**Proteome of Arabidopsis thaliana atg8 nine-gene mutant plants under nitrogen-replete control conditions (rows 1–414 of 6214)**

Whole Arabidopsis thaliana plants of a CRISPR/Cas9-generated mutant labelled as lacking all nine ATG8 genes were grown with a normal nitrogen supply. ATG8 proteins are essential for autophagosome formation and cargo selection in plant autophagy. Proteins were quantified label-free from whole-plant extracts.

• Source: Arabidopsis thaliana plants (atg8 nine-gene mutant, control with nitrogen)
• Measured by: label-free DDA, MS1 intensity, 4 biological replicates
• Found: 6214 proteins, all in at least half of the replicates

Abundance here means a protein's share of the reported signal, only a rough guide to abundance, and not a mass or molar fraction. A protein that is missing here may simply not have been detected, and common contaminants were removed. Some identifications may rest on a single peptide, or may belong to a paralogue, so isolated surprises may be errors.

1. rbcL Ribulose bisphosphate carboxylase large chain: 66000 ppm
2. RBCS-1A Ribulose bisphosphate carboxylase small subunit 1A, chloroplastic: 36000 ppm
3. MS1 5-methyltetrahydropteroyltriglutamate--homocysteine methyltransferase 1: 21000 ppm
4. GAPC2 Glyceraldehyde-3-phosphate dehydrogenase GAPC2, cytosolic: 18000 ppm
5. At1g07940 Elongation factor 1-alpha: 12000 ppm
6. CAT3 Catalase-3: 12000 ppm
7. RCA Ribulose bisphosphate carboxylase/oxygenase activase, chloroplastic: 8300 ppm
8. SAHH1 Adenosylhomocysteinase 1: 8200 ppm
9. LOS1 Elongation factor 2: 7600 ppm
10. RBCS-3B Ribulose bisphosphate carboxylase small subunit 3B, chloroplastic: 7600 ppm
11. FBA8 Fructose-bisphosphate aldolase 8, cytosolic: 7400 ppm
12. ENO2 Bifunctional enolase 2/transcriptional activator: 6500 ppm
13. MDH1 Malate dehydrogenase 1, cytoplasmic: 6400 ppm
14. TKL-1 Transketolase-1, chloroplastic: 5700 ppm
15. HSP70-1 Heat shock 70 kDa protein 1: 5400 ppm
16. GSTF2 Glutathione S-transferase F2: 5200 ppm
17. HSP90-2 Heat shock protein 90-2: 5100 ppm
18. CICDH Cytosolic isocitrate dehydrogenase [NADP]: 5000 ppm
19. CTIMC Triosephosphate isomerase, cytosolic: 4900 ppm
20. GRF1 14-3-3-like protein GF14 chi: 4400 ppm
21. CPN60A1 Chaperonin 60 subunit alpha 1, chloroplastic: 4200 ppm
22. APX1 L-ascorbate peroxidase 1, cytosolic: 4100 ppm
23. CPN60B1 Chaperonin 60 subunit beta 1, chloroplastic: 4000 ppm
24. PGK1 Phosphoglycerate kinase 1, chloroplastic: 4000 ppm
25. GLN2 Glutamine synthetase, chloroplastic/mitochondrial: 3900 ppm
26. BCA2 Beta carbonic anhydrase 2, chloroplastic: 3900 ppm
27. GSTF9 Glutathione S-transferase F9: 3800 ppm
28. GAPB Glyceraldehyde-3-phosphate dehydrogenase GAPB, chloroplastic: 3700 ppm
29. TRX3 Thioredoxin H3: 3600 ppm
30. GLT1 Glutamate synthase 1 [NADH], chloroplastic: 3500 ppm
31. GAPA1 Glyceraldehyde-3-phosphate dehydrogenase GAPA1, chloroplastic: 3500 ppm
32. METK4 S-adenosylmethionine synthase 4: 3300 ppm
33. AT5G62700.1 tubulin beta chain 3: 3200 ppm
34. FBA2 Fructose-bisphosphate aldolase 2, chloroplastic: 3200 ppm
35. ANN1 Annexin D1: 3200 ppm
36. PGK3 Phosphoglycerate kinase 3, cytosolic: 3000 ppm
37. AAC1 ADP,ATP carrier protein 1, mitochondrial: 3000 ppm
38. PBP1 PYK10-binding protein 1: 3000 ppm
39. ARP1 Large ribosomal subunit protein uL3z: 2900 ppm
40. At3g58610 Ketol-acid reductoisomerase, chloroplastic: 2900 ppm
41. RPS4B Small ribosomal subunit protein eS4y: 2800 ppm
42. TGG1 Myrosinase 1: 2800 ppm
43. TUFA Elongation factor Tu, chloroplastic: 2800 ppm
44. CLPC1 Chaperone protein ClpC1, chloroplastic: 2800 ppm
45. ACT7 Actin-7: 2700 ppm
46. At5g08680 ATP synthase subunit beta-3, mitochondrial: 2700 ppm
47. GSTF10 Glutathione S-transferase F10: 2700 ppm
48. ADK1 Adenosine kinase 1: 2600 ppm
49. NSP4 Thiohydroximate-O-sulfate sulfur/sulfate-lyase (nitrile-forming) NSP4: 2600 ppm
50. PGM1 2,3-bisphosphoglycerate-independent phosphoglycerate mutase 1: 2500 ppm
51. RPSaA Small ribosomal subunit protein uS2z: 2500 ppm
52. ACO1 Aconitate hydratase 1: 2400 ppm
53. RACK1A Small ribosomal subunit protein RACK1z: 2400 ppm
54. At1g04820 TORTIFOLIA 2, tubulin alpha-4 chain: 2300 ppm
55. GLU1 Ferredoxin-dependent glutamate synthase 1, chloroplastic/mitochondrial: 2300 ppm
56. OASA1 Cysteine synthase 1: 2300 ppm
57. RPS18A Small ribosomal subunit protein uS13z/uS13y/uS13x: 2300 ppm
58. CPN20 20 kDa chaperonin, chloroplastic: 2300 ppm
59. RPL4A Large ribosomal subunit protein uL4z: 2300 ppm
60. At1g57720 Probable elongation factor 1-gamma 2: 2300 ppm
61. MDAR5 Monodehydroascorbate reductase, chloroplastic/mitochondrial: 2300 ppm
62. RGP1 UDP-arabinopyranose mutase 1: 2300 ppm
63. BIP2 Heat shock 70 kDa protein BIP2: 2300 ppm
64. RPL7C Large ribosomal subunit protein uL30x: 2200 ppm
65. RPL7AB Large ribosomal subunit protein eL8y: 2100 ppm
66. RPL9B Large ribosomal subunit protein uL6z/uL6y: 2100 ppm
67. RPL18AB Large ribosomal subunit protein eL20y: 2100 ppm
68. CYP20-3 Peptidyl-prolyl cis-trans isomerase CYP20-3, chloroplastic: 2100 ppm
69. GLO2 Glycolate oxidase 2: 2100 ppm
70. SHM4 Serine hydroxymethyltransferase 4: 2100 ppm
71. HSP70-6 Heat shock 70 kDa protein 6, chloroplastic: 2100 ppm
72. RPS8A Small ribosomal subunit protein eS8z: 2000 ppm
73. NAI2 TSA1-like protein: 2000 ppm
74. TIF4A-2 Eukaryotic initiation factor 4A-2: 2000 ppm
75. CHC1 Clathrin heavy chain 1: 2000 ppm
76. RPS3B Small ribosomal subunit protein uS3y: 2000 ppm
77. RPS9B Small ribosomal subunit protein uS4z: 2000 ppm
78. AAE3 Oxalate--CoA ligase: 2000 ppm
79. GSTU20 Glutathione S-transferase U20: 2000 ppm
80. NIT1 Nitrilase 1: 1900 ppm
81. CYP18-4 Peptidyl-prolyl cis-trans isomerase CYP18-4: 1900 ppm
82. RPS2C Small ribosomal subunit protein uS5x: 1900 ppm
83. PPC3 Phosphoenolpyruvate carboxylase 3: 1900 ppm
84. GDH2 Glutamate dehydrogenase 2: 1800 ppm
85. VHA-A V-type proton ATPase catalytic subunit A: 1800 ppm
86. UGP2 UTP--glucose-1-phosphate uridylyltransferase 2: 1800 ppm
87. BAS1 2-Cys peroxiredoxin BAS1, chloroplastic: 1800 ppm
88. ASP2 Aspartate aminotransferase, cytoplasmic isozyme 1: 1800 ppm
89. PGD3 6-phosphogluconate dehydrogenase, decarboxylating 3, chloroplastic: 1800 ppm
90. HSP90-5 Heat shock protein 90-5, chloroplastic: 1800 ppm
91. At1g53240 Malate dehydrogenase 1, mitochondrial: 1700 ppm
92. At3g26450 Major latex protein, putative: 1700 ppm
93. HSP90-7 Endoplasmin homolog: 1700 ppm
94. MDAR1 Monodehydroascorbate reductase 1, peroxisomal: 1700 ppm
95. NDK1 Nucleoside diphosphate kinase 1: 1700 ppm
96. At1g30230 Elongation factor 1-delta 1: 1700 ppm
97. LAP1 Leucine aminopeptidase 1: 1700 ppm
98. At2g07698 ATP synthase subunit alpha, mitochondrial: 1700 ppm
99. GGAT1 Glutamate--glyoxylate aminotransferase 1: 1700 ppm
100. PSBO2 Oxygen-evolving enhancer protein 1-2, chloroplastic: 1700 ppm
101. PLDALPHA1 Phospholipase D alpha 1: 1600 ppm
102. atpB ATP synthase subunit beta, chloroplastic: 1600 ppm
103. PDIL1-1 Protein disulfide isomerase-like 1-1: 1600 ppm
104. At2g31390 Probable fructokinase-1: 1600 ppm
105. At4g23670 Bet v I/Major latex protein domain-containing protein: 1600 ppm
106. At1g32060 Phosphoribulokinase, chloroplastic: 1600 ppm
107. AT2G35660.1: 1600 ppm
108. At1g52810 2-oxoglutarate (2OG) and Fe(II)-dependent oxygenase superfamily protein: 1500 ppm
109. ANN2 Annexin D2: 1500 ppm
110. NADP-ME2 NADP-dependent malic enzyme 2: 1500 ppm
111. NIR1 Ferredoxin--nitrite reductase, chloroplastic: 1500 ppm
112. CDC48A Cell division control protein 48 homolog A: 1500 ppm
113. CYSC1 Bifunctional L-3-cyanoalanine synthase/cysteine synthase C1, mitochondrial: 1500 ppm
114. RPL8A Large ribosomal subunit protein uL2z: 1500 ppm
115. RPL15A Large ribosomal subunit protein eL15z: 1500 ppm
116. DHAR1 Glutathione S-transferase DHAR1, mitochondrial: 1500 ppm
117. RPL12A Large ribosomal subunit protein uL11z: 1500 ppm
118. RPL5A Large ribosomal subunit protein uL18z: 1500 ppm
119. RPS13A Small ribosomal subunit protein uS15z: 1500 ppm
120. RPL6C Large ribosomal subunit protein eL6x: 1500 ppm
121. RPL11A Large ribosomal subunit protein uL5z: 1400 ppm
122. HSP70-14 Heat shock 70 kDa protein 14: 1400 ppm
123. ASP5 Aspartate aminotransferase, chloroplastic: 1400 ppm
124. At2g33210 Chaperonin CPN60-like 1, mitochondrial: 1400 ppm
125. RPL18C Large ribosomal subunit protein eL18x: 1400 ppm
126. LOX2 Lipoxygenase 2, chloroplastic: 1400 ppm
127. RPL13B Large ribosomal subunit protein eL13z: 1400 ppm
128. RPS16A Small ribosomal subunit protein uS9z: 1300 ppm
129. ACO2 1-aminocyclopropane-1-carboxylate oxidase 2: 1300 ppm
130. RPS5B Small ribosomal subunit protein uS7y: 1300 ppm
131. RPS6B Small ribosomal subunit protein eS6y: 1300 ppm
132. FDH1 Formate dehydrogenase, chloroplastic/mitochondrial: 1300 ppm
133. RAN1 GTP-binding nuclear protein Ran-1: 1300 ppm
134. PER34 Peroxidase 34: 1300 ppm
135. GPX2 Probable glutathione peroxidase 2: 1300 ppm
136. ADH2 Alcohol dehydrogenase class-3: 1300 ppm
137. RPS27AB Ubiquitin-ribosomal protein eS31y fusion protein: 1300 ppm
138. At3g19508 LYR motif-containing protein At3g19508: 1300 ppm
139. TCTP1 Translationally-controlled tumor protein 1: 1300 ppm
140. COR47 Dehydrin COR47: 1300 ppm
141. ACT2 Actin-2: 1300 ppm
142. RPS3AA Small ribosomal subunit protein eS1z: 1300 ppm
143. GSTU19 Glutathione S-transferase U19: 1300 ppm
144. MLP329 MLP-like protein 329: 1300 ppm
145. At1g23190 Probable phosphoglucomutase, cytoplasmic 1: 1300 ppm
146. METK3 S-adenosylmethionine synthase 3: 1200 ppm
147. At5g19510 Elongation factor 1-beta 2: 1200 ppm
148. GSTU1 Glutathione S-transferase U1: 1200 ppm
149. GLN1-2 Glutamine synthetase cytosolic isozyme 1-2: 1200 ppm
150. At3g47520 Malate dehydrogenase, chloroplastic: 1200 ppm
151. RPS15AA Small ribosomal subunit protein uS8z/uS8w: 1200 ppm
152. GSTF8 Glutathione S-transferase F8, chloroplastic: 1200 ppm
153. RPL13AB Large ribosomal subunit protein uL13y: 1200 ppm
154. MLP34 MLP-like protein 34: 1200 ppm
155. CYP19-1 Peptidyl-prolyl cis-trans isomerase CYP19-1: 1200 ppm
156. At3g52990 Pyruvate kinase: 1200 ppm
157. RPP2A Large ribosomal subunit protein P2z: 1200 ppm
158. FBA6 Fructose-bisphosphate aldolase 6, cytosolic: 1100 ppm
159. CYP18-3 Peptidyl-prolyl cis-trans isomerase CYP18-3: 1100 ppm
160. PGDH1 D-3-phosphoglycerate dehydrogenase 1, chloroplastic: 1100 ppm
161. RPL27AB Large ribosomal subunit protein uL15y: 1100 ppm
162. PSBP1 Oxygen-evolving enhancer protein 2-1, chloroplastic: 1100 ppm
163. RPS7C Small ribosomal subunit protein eS7x: 1100 ppm
164. GLDP1 Glycine dehydrogenase (decarboxylating) 1, mitochondrial: 1100 ppm
165. NSP1 Thiohydroximate-O-sulfate sulfur/sulfate-lyase (nitrile-forming) NSP1: 1100 ppm
166. AT5G13420.1 Glc-hypersensitive mutant 2, transaldolase 2: 1100 ppm
167. MDAR2 Monodehydroascorbate reductase 2: 1100 ppm
168. RPL27C Large ribosomal subunit protein eL27x: 1100 ppm
169. OASB Cysteine synthase, chloroplastic/chromoplastic: 1100 ppm
170. PAB8 Polyadenylate-binding protein 8: 1100 ppm
171. GLX1 Lactoylglutathione lyase GLX1: 1100 ppm
172. RBG8 Glycine-rich RNA-binding protein 8: 1100 ppm
173. RPL23A Large ribosomal subunit protein uL14x/uL14z/uL14y: 1100 ppm
174. TSN2 Ribonuclease TUDOR 2: 1100 ppm
175. RPI3 Probable ribose-5-phosphate isomerase 3, chloroplastic: 1100 ppm
176. PSBQ1 Oxygen-evolving enhancer protein 3-1, chloroplastic: 1100 ppm
177. PTEN2A Phosphatidylinositol 3,4,5-trisphosphate 3-phosphatase and protein-tyrosine-phosphatase PTEN2A: 1100 ppm
178. At3g55800 Sedoheptulose-1,7-bisphosphatase, chloroplastic: 1100 ppm
179. GDCST Aminomethyltransferase, mitochondrial: 1100 ppm
180. MTHFR2 Methylenetetrahydrofolate reductase (NADH) 2: 1000 ppm
181. APM1 Aminopeptidase M1: 1000 ppm
182. RPP0C Large ribosomal subunit protein uL10x: 1000 ppm
183. At2g20420 Succinate--CoA ligase [ADP-forming] subunit beta, mitochondrial: 1000 ppm
184. At1g29880 Glycine--tRNA ligase, mitochondrial 1: 1000 ppm
185. RPL10C Large ribosomal subunit protein uL16x: 1000 ppm
186. SIR Assimilatory sulfite reductase (ferredoxin), chloroplastic: 1000 ppm
187. OMT1 Flavone 3'-O-methyltransferase 1: 1000 ppm
188. GRF10 14-3-3-like protein GF14 epsilon: 1000 ppm
189. RPL14B Large ribosomal subunit protein eL14y: 1000 ppm
190. RPS12C Small ribosomal subunit protein eS12y: 1000 ppm
191. ASN2 Asparagine synthetase [glutamine-hydrolyzing] 2: 990 ppm
192. CARB Carbamoyl phosphate synthase arginine-specific large chain, chloroplastic: 990 ppm
193. PRXIIE Peroxiredoxin-2E, chloroplastic: 980 ppm
194. ASP1 Aspartate aminotransferase, mitochondrial: 970 ppm
195. CSP41B Chloroplast stem-loop binding protein of 41 kDa b, chloroplastic: 970 ppm
196. THFS Formate--tetrahydrofolate ligase: 970 ppm
197. PED1 3-ketoacyl-CoA thiolase 2, peroxisomal: 960 ppm
198. MTHFR1 Methylenetetrahydrofolate reductase (NADH) 1: 950 ppm
199. RPS19C Small ribosomal subunit protein eS19x: 940 ppm
200. GSA2 Glutamate-1-semialdehyde 2,1-aminomutase 2, chloroplastic: 940 ppm
201. PBP2 PYK10-binding protein 2: 920 ppm
202. UBA1 Ubiquitin-activating enzyme E1 1: 920 ppm
203. GSTF7 Glutathione S-transferase F7: 910 ppm
204. At3g12390 Nascent polypeptide-associated complex subunit alpha-like protein 1: 910 ppm
205. RPL17A Large ribosomal subunit protein uL22z: 900 ppm
206. SCPL49 Serine carboxypeptidase-like 49: 900 ppm
207. CRT1 Calreticulin-1: 900 ppm
208. BCA1 Beta carbonic anhydrase 1, chloroplastic: 890 ppm
209. At2g32240 PAMP-INDUCED COILED COIL: 890 ppm
210. HEMC Porphobilinogen deaminase, chloroplastic: 890 ppm
211. HOL1 Thiocyanate methyltransferase 1: 870 ppm
212. GSH1 Glutamate--cysteine ligase, chloroplastic: 870 ppm
213. HPR Glycerate dehydrogenase HPR, peroxisomal: 870 ppm
214. RPL4D Large ribosomal subunit protein uL4y: 870 ppm
215. PGD2 6-phosphogluconate dehydrogenase, decarboxylating 2: 860 ppm
216. atpA ATP synthase subunit alpha, chloroplastic: 850 ppm
217. DRT112 Plastocyanin major isoform, chloroplastic: 840 ppm
218. ALAAT1 Alanine aminotransferase 1, mitochondrial: 840 ppm
219. RPS17B Small ribosomal subunit protein eS17y: 840 ppm
220. At2g21390 Coatomer subunit alpha-2: 830 ppm
221. PETs Polyprotein of EF-Ts, chloroplastic: 830 ppm
222. ACO3 Aconitate hydratase 3, mitochondrial: 830 ppm
223. VHA-B3 V-type proton ATPase subunit B3: 830 ppm
224. GLO1 Glycolate oxidase 1: 820 ppm
225. MS2 5-methyltetrahydropteroyltriglutamate--homocysteine methyltransferase 2: 820 ppm
226. TPP2 Tripeptidyl-peptidase 2: 820 ppm
227. CP31A 31 kDa ribonucleoprotein, chloroplastic: 810 ppm
228. CHLI1 Magnesium-chelatase subunit ChlI-1, chloroplastic: 810 ppm
229. MLP423 MLP-like protein 423: 810 ppm
230. At4g34450 Coatomer subunit gamma: 810 ppm
231. CCT3 T-complex protein 1 subunit gamma: 810 ppm
232. NDPK3 Nucleoside diphosphate kinase III, chloroplastic/mitochondrial: 810 ppm
233. TIF3B1 Eukaryotic translation initiation factor 3 subunit B: 800 ppm
234. YchF1 Obg-like ATPase 1: 800 ppm
235. RPS20B Small ribosomal subunit protein uS10y: 800 ppm
236. RH3 DEAD-box ATP-dependent RNA helicase 3, chloroplastic: 800 ppm
237. MPA1 Puromycin-sensitive aminopeptidase: 790 ppm
238. PPA6 Soluble inorganic pyrophosphatase 6, chloroplastic: 790 ppm
239. CAC2 Biotin carboxylase, chloroplastic: 780 ppm
240. RBCS-1B Ribulose bisphosphate carboxylase small subunit 1B, chloroplastic: 780 ppm
241. RPL23AA Large ribosomal subunit protein uL23z: 780 ppm
242. RPL21A Large ribosomal subunit protein eL21z/eL21y: 770 ppm
243. BGLU23 Beta-glucosidase 23: 770 ppm
244. RPL10AA Large ribosomal subunit protein uL1z: 770 ppm
245. AT1G10630.2 ADP-ribosylation factor A1F: 770 ppm
246. GDI2 Guanosine nucleotide diphosphate dissociation inhibitor 2: 770 ppm
247. IIL1 3-isopropylmalate dehydratase large subunit, chloroplastic: 760 ppm
248. PSBQ2 Oxygen-evolving enhancer protein 3-2, chloroplastic: 760 ppm
249. At1g09620 Leucine--tRNA ligase, cytoplasmic: 760 ppm
250. AT5G19820.1 EMBRYO DEFECTIVE 2734, (karyopherin enabling the transport of the cytoplasmic HYL1: 760 ppm
251. RPL22B Large ribosomal subunit protein eL22z: 760 ppm
252. LHCB1.3 Chlorophyll a-b binding protein 1, chloroplastic: 750 ppm
253. RPS25E Small ribosomal subunit protein eS25w: 750 ppm
254. FBA3 Fructose-bisphosphate aldolase 3, chloroplastic: 750 ppm
255. PER32 Peroxidase 32: 750 ppm
256. DJ1A Protein DJ-1 homolog A: 750 ppm
257. XYLA Xylose isomerase: 750 ppm
258. PREP1 Presequence protease 1, chloroplastic/mitochondrial: 750 ppm
259. AXS2 UDP-D-apiose/UDP-D-xylose synthase 2: 750 ppm
260. At4g23680 Bet v I/Major latex protein domain-containing protein: 750 ppm
261. SEC13A Protein transport protein SEC13 homolog A: 740 ppm
262. CAT2 Catalase-2: 740 ppm
263. ADH1 Alcohol dehydrogenase class-P: 730 ppm
264. TUBB7 Tubulin beta-7 chain: 730 ppm
265. ACLB-1 ATP-citrate synthase beta chain protein 1: 730 ppm
266. PFP-ALPHA1 Pyrophosphate--fructose 6-phosphate 1-phosphotransferase subunit alpha 1: 730 ppm
267. UXS3 UDP-glucuronic acid decarboxylase 3: 730 ppm
268. RHM1 Trifunctional UDP-glucose 4,6-dehydratase/UDP-4-keto-6-deoxy-D-glucose 3,5-epimerase/UDP-4-keto-L-rhamnose-reductase RHM1: 720 ppm
269. ACBP6 Acyl-CoA-binding domain-containing protein 6: 710 ppm
270. At1g09310 SVB-like: 710 ppm
271. PRXIIB Peroxiredoxin-2B: 710 ppm
272. GAD2 Glutamate decarboxylase 2: 710 ppm
273. AT1G03220.1 secreted aspartic protease 2: 710 ppm
274. TGG2 Myrosinase 2: 710 ppm
275. GAPC1 Glyceraldehyde-3-phosphate dehydrogenase GAPC1, cytosolic: 700 ppm
276. ERD14 Dehydrin ERD14: 700 ppm
277. HSP70-3 Heat shock 70 kDa protein 3: 700 ppm
278. TPS9 Probable alpha,alpha-trehalose-phosphate synthase [UDP-forming] 9: 690 ppm
279. OOP Organellar oligopeptidase A, chloroplastic/mitochondrial: 690 ppm
280. IMDH1 3-isopropylmalate dehydrogenase 1, chloroplastic: 690 ppm
281. CCT2 T-complex protein 1 subunit beta: 690 ppm
282. At1g09640 Probable elongation factor 1-gamma 1: 690 ppm
283. FBA1 Fructose-bisphosphate aldolase 1, chloroplastic: 680 ppm
284. TAT Tyrosine aminotransferase: 680 ppm
285. P23-1 Co-chaperone protein p23-1: 680 ppm
286. GAD1 Glutamate decarboxylase 1: 670 ppm
287. RPL6A Large ribosomal subunit protein eL6z: 670 ppm
288. CPEFG Elongation factor G, chloroplastic: 670 ppm
289. CCT7 T-complex protein 1 subunit eta: 670 ppm
290. RPS14A Small ribosomal subunit protein uS11z: 660 ppm
291. At1g78850 EP1-like glycoprotein 3: 660 ppm
292. RPS26C Small ribosomal subunit protein eS26x: 660 ppm
293. ML3 MD-2-related lipid-recognition protein 3: 660 ppm
294. DAP LL-diaminopimelate aminotransferase, chloroplastic: 660 ppm
295. ALATS Alanine--tRNA ligase: 660 ppm
296. RPS1 Small ribosomal subunit protein bS1c: 660 ppm
297. THI1 Thiamine thiazole synthase, chloroplastic: 660 ppm
298. RPL32A Large ribosomal subunit protein eL32z: 650 ppm
299. PPC1 Phosphoenolpyruvate carboxylase 1: 650 ppm
300. MPT3 Mitochondrial phosphate carrier protein 3, mitochondrial: 650 ppm
301. PDH2 Pyruvate dehydrogenase E1 component subunit beta-1, mitochondrial: 640 ppm
302. RPL1 Large ribosomal subunit protein uL1c: 640 ppm
303. RPN3A 26S proteasome non-ATPase regulatory subunit 3 homolog A: 640 ppm
304. SDH Sorbitol dehydrogenase: 640 ppm
305. EBP1 ERBB-3 BINDING PROTEIN 1: 630 ppm
306. RPL26A Large ribosomal subunit protein uL24z: 630 ppm
307. CCT8 T-complex protein 1 subunit theta: 630 ppm
308. RPS11A Small ribosomal subunit protein uS17z: 630 ppm
309. At5g28840 GDP-mannose 3,5-epimerase: 630 ppm
310. PGM2 Probable 2,3-bisphosphoglycerate-independent phosphoglycerate mutase 2: 630 ppm
311. LPD2 Dihydrolipoyl dehydrogenase 2, mitochondrial: 620 ppm
312. CPX1 Coproporphyrinogen-III oxidase 1, chloroplastic: 620 ppm
313. MLP328 MLP-like protein 328: 620 ppm
314. At3g11710 Lysine--tRNA ligase, cytoplasmic: 620 ppm
315. CYP73A5 Trans-cinnamate 4-monooxygenase: 620 ppm
316. ALDH7B4 Aldehyde dehydrogenase family 7 member B4: 620 ppm
317. IMPA2 Importin subunit alpha-2: 620 ppm
318. GRF8 14-3-3-like protein G-BOX factor 14 kappa: 610 ppm
319. TIG Trigger factor-like protein TIG, Chloroplastic: 610 ppm
320. At2g19940 Probable N-acetyl-gamma-glutamyl-phosphate reductase, chloroplastic: 610 ppm
321. UBA2 Ubiquitin-activating enzyme E1 2: 610 ppm
322. RPL35A Large ribosomal subunit protein uL29z: 610 ppm
323. RPL30C Large ribosomal subunit protein eL30x: 600 ppm
324. RPP2B Large ribosomal subunit protein P2y: 600 ppm
325. RPN1A 26S proteasome non-ATPase regulatory subunit 2 homolog A: 600 ppm
326. CCT4 T-complex protein 1 subunit delta: 600 ppm
327. CSY4 Citrate synthase 4, mitochondrial: 600 ppm
328. At5g11200 homolog of human UAP56 b: 600 ppm
329. At4g24830 Argininosuccinate synthase, chloroplastic: 590 ppm
330. AT5G19770.1 tubulin alpha-3: 590 ppm
331. AGT1 Serine--glyoxylate aminotransferase: 590 ppm
332. IPP2 Isopentenyl-diphosphate Delta-isomerase II, chloroplastic: 580 ppm
333. AHA2 ATPase 2, plasma membrane-type: 570 ppm
334. SHM1 Serine hydroxymethyltransferase 1, mitochondrial: 570 ppm
335. At2g37660 Uncharacterized protein At2g37660, chloroplastic: 570 ppm
336. SBP2 Selenium-binding protein 2: 570 ppm
337. CCT5 T-complex protein 1 subunit epsilon: 570 ppm
338. TRX5 Thioredoxin H5: 570 ppm
339. ACS Acetyl-coenzyme A synthetase, chloroplastic/glyoxysomal: 570 ppm
340. GRF3 14-3-3-like protein GF14 psi: 570 ppm
341. CCaP1 Cytosolic calcium-binding protein 1: 570 ppm
342. BGLU22 Beta-glucosidase 22: 560 ppm
343. CPN60 Chaperonin CPN60, mitochondrial: 560 ppm
344. ELF5A-2 Eukaryotic translation initiation factor 5A-2: 560 ppm
345. RPS24A Small ribosomal subunit protein eS24z: 560 ppm
346. RPL34A Large ribosomal subunit protein eL34z: 560 ppm
347. MPPalpha1 Probable mitochondrial-processing peptidase subunit alpha-1, mitochondrial: 560 ppm
348. PYRE-F Uridine 5'-monophosphate synthase: 550 ppm
349. GLPK Glycerol kinase: 550 ppm
350. RFNR1 Ferredoxin--NADP reductase, root isozyme 1, chloroplastic: 550 ppm
351. RPL5 Large ribosomal subunit protein uL5c: 550 ppm
352. BCA4 Beta carbonic anhydrase 4: 550 ppm
353. RGP2 UDP-arabinopyranose mutase 2: 550 ppm
354. At4g31490 Coatomer subunit beta-2: 550 ppm
355. ADF3 Actin-depolymerizing factor 3: 540 ppm
356. CFBP1 Fructose-1,6-bisphosphatase 1, chloroplastic: 540 ppm
357. PRF2 Profilin-2: 540 ppm
358. CCT1 T-complex protein 1 subunit alpha: 540 ppm
359. PSAT1 Phosphoserine aminotransferase 1, chloroplastic: 530 ppm
360. CCOAOMT1 Caffeoyl-CoA O-methyltransferase 1: 530 ppm
361. PRXIIF Peroxiredoxin-2F, mitochondrial: 530 ppm
362. THRRS Threonine--tRNA ligase, mitochondrial 1: 530 ppm
363. DHAD Dihydroxy-acid dehydratase, chloroplastic: 520 ppm
364. At3g55410 2-oxoglutarate dehydrogenase, E1 subunit-like protein: 520 ppm
365. UGD2 UDP-glucose 6-dehydrogenase 2: 520 ppm
366. At4g10320 Isoleucine--tRNA ligase, cytoplasmic: 520 ppm
367. RPN5A 26S proteasome non-ATPase regulatory subunit 12 homolog A: 520 ppm
368. DOX1 Alpha-dioxygenase 1: 520 ppm
369. ACX1 Peroxisomal acyl-coenzyme A oxidase 1: 520 ppm
370. RPN2A 26S proteasome non-ATPase regulatory subunit 1 homolog A: 520 ppm
371. CCT6A T-complex protein 1 subunit zeta 1: 520 ppm
372. At1g60710 Probable aldo-keto reductase 4: 520 ppm
373. VHA-E1 V-type proton ATPase subunit E1: 510 ppm
374. GRF5 14-3-3-like protein GF14 upsilon: 510 ppm
375. PGI1 Glucose-6-phosphate isomerase 1, chloroplastic: 510 ppm
376. PFP-BETA1 Pyrophosphate--fructose 6-phosphate 1-phosphotransferase subunit beta 1: 510 ppm
377. PCAP1 Plasma membrane-associated cation-binding protein 1: 510 ppm
378. SAM1 S-adenosylmethionine synthase 1: 510 ppm
379. ALDH2B4 Aldehyde dehydrogenase family 2 member B4, mitochondrial: 500 ppm
380. At5g40450 Regulator of bulb biogenesis1: 500 ppm
381. RPS16B Small ribosomal subunit protein uS9y: 500 ppm
382. RPL37AC Large ribosomal subunit protein eL43y: 500 ppm
383. At2g21250 NAD(P)-linked oxidoreductase superfamily protein: 500 ppm
384. ACCT2 Acetyl-CoA acetyltransferase 2: 500 ppm
385. RPT6A 26S proteasome regulatory subunit 8 homolog A: 500 ppm
386. CAC3 Acetyl-coenzyme A carboxylase carboxyl transferase subunit alpha, chloroplastic: 500 ppm
387. CINV1 Alkaline/neutral invertase CINV1: 490 ppm
388. PDIL1-4 Protein disulfide isomerase-like 1-4: 490 ppm
389. CAD9 Probable cinnamyl alcohol dehydrogenase 9: 490 ppm
390. RPL3A Large ribosomal subunit protein uL3c: 490 ppm
391. MTN1 5'-methylthioadenosine nucleosidase: 490 ppm
392. VDAC3 Mitochondrial outer membrane protein porin 3: 480 ppm
393. PKP1 Plastidial pyruvate kinase 1, chloroplastic: 480 ppm
394. KAS1 3-oxoacyl-[acyl-carrier-protein] synthase I, chloroplastic: 480 ppm
395. At4g16260 Probable glucan endo-1,3-beta-glucosidase At4g16260: 480 ppm
396. POP2 Gamma-aminobutyrate transaminase POP2, mitochondrial: 480 ppm
397. APXS L-ascorbate peroxidase S, chloroplastic/mitochondrial: 480 ppm
398. PPC2 Phosphoenolpyruvate carboxylase 2: 470 ppm
399. FQR1 NAD(P)H dehydrogenase (quinone) FQR1: 470 ppm
400. BGAL8 Beta-galactosidase 8: 470 ppm
401. At3g13930 Dihydrolipoyllysine-residue acetyltransferase component 2 of pyruvate dehydrogenase complex, mitochondrial: 470 ppm
402. RPN6 26S proteasome non-ATPase regulatory subunit 11 homolog: 470 ppm
403. RPL7B Large ribosomal subunit protein uL30y: 470 ppm
404. SEC31B Protein transport protein SEC31 homolog B: 460 ppm
405. MPPbeta Probable mitochondrial-processing peptidase subunit beta, mitochondrial: 460 ppm
406. RPL13AA Large ribosomal subunit protein uL13z: 460 ppm
407. RPL24A Large ribosomal subunit protein eL24z: 460 ppm
408. EIF4A1 Eukaryotic initiation factor 4A-1: 460 ppm
409. PLAT2 PLAT domain-containing protein 2: 460 ppm
410. rps7-A Small ribosomal subunit protein uS7cz/uS7cy: 460 ppm
411. LYSA2 Diaminopimelate decarboxylase 2, chloroplastic: 460 ppm
412. KTI4 Kunitz trypsin inhibitor 4: 460 ppm
413. ISPG 4-hydroxy-3-methylbut-2-en-1-yl diphosphate synthase (ferredoxin), chloroplastic: 460 ppm
414. PDH-E1 ALPHA Pyruvate dehydrogenase E1 component subunit alpha-3, chloroplastic: 450 ppm

Rubisco subunits, methionine synthase, cytosolic GAPDH, elongation factor 1-alpha and catalase-3 lead the list. The glucosinolate-degrading myrosinase TGG1 and PYK10-binding protein 1, a lectin partner of the ER-body beta-glucosidase PYK10, rank among the abundant proteins, reflecting the Brassicaceae defence system.